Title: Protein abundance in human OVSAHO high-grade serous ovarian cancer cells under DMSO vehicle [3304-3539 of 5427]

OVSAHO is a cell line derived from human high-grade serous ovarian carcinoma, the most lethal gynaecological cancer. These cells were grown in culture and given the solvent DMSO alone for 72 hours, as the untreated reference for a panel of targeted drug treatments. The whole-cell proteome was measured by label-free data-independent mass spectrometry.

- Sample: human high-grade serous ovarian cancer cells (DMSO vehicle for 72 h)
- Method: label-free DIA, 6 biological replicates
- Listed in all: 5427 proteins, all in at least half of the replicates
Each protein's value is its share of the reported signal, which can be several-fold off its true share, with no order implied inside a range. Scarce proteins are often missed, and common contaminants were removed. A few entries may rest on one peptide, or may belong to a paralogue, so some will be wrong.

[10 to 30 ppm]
- AGAP3
- AGFG1
- AKAP17A
- ALDH6A1
- ANKRD17
- AP1G1
- AP3M1
- AP3M2
- AQP5
- ARHGEF7
- ARMC9
- ATXN2
- AURKA
- BCKDHB
- BCS1L
- BICD2
- BOLA1
- BUD13
- C11orf54
- C5orf24
- CAPG
- CD276
- CDC16
- CDCA5
- CDKN2AIP
- CEBPZ
- CENPX
- CEP41
- CHID1
- CHMP7
- CLASP2
- CNOT9
- COL6A1
- COMMD1
- COMMD3
- COX7A2L
- CPSF3
- CRLF1
- CRTC2
- CSNK1D
- CXADR
- DBR1
- DDX20
- DDX52
- DHRS1
- DTX3L
- DUSP16
- EEFSEC
- EHMT2
- ELL
- EMX2
- EPB41
- EPB41L1
- EPS8L1
- ERBB2
- ERC1
- ERCC6
- ERCC6L
- EXOC1
- EXOC3
- EXOC8
- FAM83D
- FHL3
- FN3K
- FRG1
- GATB
- GFER
- GINS4
- GMPPA
- GPRIN1
- GTF3C3
- GTPBP3
- HDAC2
- HDAC6
- HMCES
- HPF1
- HRG
- HSBP1
- IFT88
- IPO9
- IRF2BP1
- KAZN
- LDLR
- LPCAT1
- LSG1
- LTV1
- LUZP1
- MAPK14
- MFN1
- MICU2
- MID1
- MIER1
- MINK1
- MPI
- MPZL1
- MRPL27
- MRPL38
- MRPL55
- MRPS14
- MRPS30
- MTO1
- MTR
- MYO5A
- NAA30
- NFIC
- NOL10
- NOP14
- NOP9
- NT5DC1
- NUBP2
- NUDT4B
- OTULIN
- PAPSS2
- PARVB
- PATJ
- PBXIP1
- PCK1
- PDCL3
- PIK3C3
- PIP4K2B
- PMF1
- PNO1
- POLD3
- POLG2
- POP4
- PPFIA1
- PPIL4
- PPM1B
- PPP1R10
- PPP4R2
- PPP4R3B
- PPP6R3
- PRCP
- PRKAG1
- PRRC2B
- PSMB9
- PSME4
- PSPH
- PTK2
- PTP4A2
- PTPMT1
- PUM1
- PUS1
- PXN
- RAB35
- RABGAP1
- RACGAP1
- RBM12B
- REPS1
- RFC5
- RFK
- RILPL1
- RIPK1
- RNF214
- RPF2
- RPIA
- RPP38
- RPS19BP1
- RPTOR
- RPUSD2
- RRAS2
- RTL8A
- RUSC1
- SAMD1
- SCO2
- SEL1L
- SELENOK
- SHFL
- SHROOM3
- SIPA1L3
- SIRT2
- SKIC8
- SLC26A2
- SLC33A1
- SLC4A1AP
- SMG9
- SMIM12
- SNCA
- SNCG
- SNX24
- SOWAHC
- SPC25
- SPG11
- SRGAP3
- STAG3
- STIM1
- STOM
- SUMF1
- SYMPK
- TACO1
- TADA3
- TASOR
- TBC1D23
- TFAP2A
- TFB1M
- THOC5
- THOP1
- TMED4
- TMEM115
- TOM1L1
- TP53BP2
- TP53RK
- TRIM26
- TRIM33
- TRIM56
- TRMT61A
- TSPYL2
- TTI1
- TUBA8
- TUT7
- TWF2
- TXNDC9
- TYMS
- UCKL1
- UNC119B
- UQCR10
- UTP4
- UTRN
- VAC14
- VAMP4
- VIPAS39
- VPS28
- VPS45
- VTI1B
- WDR36
- WDR46
- WDR82
- WNT7A
- YIPF6
- YY1
- ZDHHC5
- ZFX
- ZNF217
- ZNF511
- ZNF609
- ZWINT